Rpl24, Large ribosomal subunit protein eL24 in Rattus norvegicus [P83732]

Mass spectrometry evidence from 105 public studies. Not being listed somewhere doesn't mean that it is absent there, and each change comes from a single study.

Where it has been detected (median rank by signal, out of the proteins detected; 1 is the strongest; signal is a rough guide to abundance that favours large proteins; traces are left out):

heart primordium  no. 110 of 7200 (1 study)
INS-1E cells  no. 100 of 6300 (2 studies, 83 to 120)
primitive heart tube  no. 140 of 7100 (1 study)
spleen  no. 110 of 2600 (1 study)
INS-1 832/13 cells  no. 130 of 3200 (1 study)
INS-1 cells  no. 220 of 5000 (1 study)
oligodendrocyte precursor cells  no. 200 of 3400 (1 study)
atrial cardiomyocytes  no. 250 of 4400 (1 study)
RCS cells  no. 310 of 3400 (1 study)
bone marrow mesenchymal stromal cells  no. 460 of 7300 (1 study)
lung  no. 420 of 5100 (3 studies, 320 to 540)
testis  no. 330 of 3000 (4 studies, 280 to 370)
astrocytes  no. 300 of 2200 (2 studies, 280 to 320)
R28 cells  no. 420 of 4200 (1 study)
submandibular gland  no. 470 of 4700 (1 study)
skeletal muscle  no. 360 of 2600 (2 studies, 270 to 440)
primary hepatocytes  no. 330 of 2200 (1 study)
ovary  no. 350 of 2400 (1 study)
kidney  no. 460 of 4000 (6 studies, 330 to 1200)
PC12 cells  no. 440 of 3600 (3 studies, 430 to 620)
NR8383 cells  no. 450 of 3700 (2 studies, 370 to 530)
cardiomyocytes  no. 450 of 3500 (4 studies, 360 to 1000)
liver  no. 480 of 3300 (12 studies, middle half 310 to 700)
cerebral cortex  no. 550 of 3900 (1 study)
cardiac fibroblasts  no. 500 of 2800 (1 study)
cortical neurons  no. 570 of 3300 (2 studies, 550 to 590)
tendon  no. 150 of 220 (1 study)
kidney tubules  no. 790 of 5900 (1 study)
cerebellum molecular layer  no. 740 of 5100 (1 study)
glomerulus  no. 870 of 6200 (1 study)
muscle  no. 420 of 1400 (1 study)
cultured neuronal cells  no. 900 of 6300 (1 study)
thymus  no. 700 of 3800 (1 study)
prostate  no. 770 of 3900 (1 study)
heart ventricle  no. 580 of 2100 (1 study)
NR8383 macrophages  no. 450 of 1300 (1 study)
C6 cells  no. 400 of 1100 (2 studies, 260 to 550)
skin  no. 360 of 780 (1 study)
cerebellar white matter  no. 920 of 4900 (1 study)
biotube graft  no. 530 of 1600 (1 study)
hippocampus  no. 930 of 4400 (9 studies, middle half 860 to 1200)
neurointermediate lobe of pituitary  no. 1200 of 7400 (2 studies, 730 to 1700)
heart  no. 910 of 4100 (10 studies, middle half 630 to 970)
frontal cortex  no. 1100 of 5800 (2 studies, 730 to 1500)
medial amygdala  no. 990 of 4500 (1 study)
lateral septum  no. 930 of 3800 (1 study)
cardiomyocyte-neuron co-culture  no. 750 of 2500 (1 study)
heart left ventricle  no. 890 of 3300 (4 studies, 610 to 1700)
ependymal cells  no. 520 of 1100 (1 study)
blood  no. 580 of 1400 (1 study)
left ventricle  no. 1200 of 5400 (1 study)
periodontal ligament  no. 390 of 600 (1 study)
right atrium  no. 1200 of 5700 (1 study)
brain  no. 930 of 3000 (8 studies, middle half 700 to 1200)
left atrium  no. 1300 of 5600 (1 study)
spermatids  no. 1200 of 4200 (1 study)
right ventricle  no. 1500 of 5300 (1 study)
Sertoli cells  no. 1400 of 4400 (1 study)
spermatocytes  no. 1500 of 4300 (1 study)
spinal cord  no. 1700 of 5500 (4 studies, 810 to 4700)
neocortex  no. 1400 of 3300 (1 study)
nucleus accumbens  no. 1900 of 5900 (2 studies, 930 to 2800)
colon  no. 1200 of 1800 (1 study)
medial prefrontal cortex  no. 1900 of 4500 (1 study)
trigeminal ganglion  no. 3400 of 4800 (1 study)

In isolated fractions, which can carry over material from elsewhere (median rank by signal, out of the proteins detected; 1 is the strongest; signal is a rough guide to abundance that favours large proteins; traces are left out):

INS-1E cells, membranes  no. 66 of 9300 (1 study)
INS-1E cells, nucleus  no. 68 of 9300 (1 study)
INS-1E cells, cytoplasm  no. 200 of 6800 (1 study)
liver, microsomes  no. 400 of 5400 (1 study)
spermatids, manchette  no. 260 of 1700 (1 study)
right ventricle, mitochondria  no. 370 of 2500 (1 study)
brain, synaptic vesicles  no. 650 of 3200 (1 study)
PC12 cells, culture medium  no. 520 of 1900 (1 study)
cultured neuronal cells, culture medium  no. 640 of 2900 (1 study)
hippocampus, synaptosomes  no. 580 of 2100 (1 study)
frontal cortex, synaptosomes  no. 1200 of 6700 (1 study)

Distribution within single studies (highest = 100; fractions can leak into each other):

liver 100, spleen 68, skeletal muscle 46, kidney 41, down to brain 19
liver 100, kidney 55, testis 53, brain 30
fractions of INS-1E cells: nucleus 100, membranes 55, whole 34, cytoplasm 32

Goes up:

doxorubicin vs saline [hearts of young Sprague-Dawley rats, males and females pooled]: 2x (n=6)

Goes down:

nanoceria vs untreated [rat H9c2 myoblast cells]: 1.9x (n=3)

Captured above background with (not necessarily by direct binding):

Lys63-ubiquitin pull-down vs control pull-down [pull-downs from primary rat cortical neuron cultures]: 4.8x (n=3)
PDE3A1-mCherry pull-down vs mCherry alone [RFP-Trap pull-downs from neonatal rat ventricular myocytes]: 2.3x (n=3)

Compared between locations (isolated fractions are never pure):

synaptic vesicle fraction vs synaptosome fraction [Rattus norvegicus brain]: 2.9x higher (n=3)
brain vs liver [Rattus norvegicus]: 3x lower (n=3)
defect callus with scaffold vs contralateral bone, diabetic rats, 21 days [femoral bone tissue of rats]: 1.9x higher (n=4)
nucleus vs total lysate [Rattus norvegicus INS-1E cells]: 2.7x higher (n=3)
kidney vs liver [Rattus norvegicus]: 1.9x lower (n=3)
liver vs brain [Rattus norvegicus]: 4.9x higher (n=8, technical repeats)
skeletal muscle vs liver, both fresh frozen [Rattus norvegicus]: 2.8x lower (n=4)
testis vs liver, both fresh frozen [Rattus norvegicus]: 2.1x lower (n=4)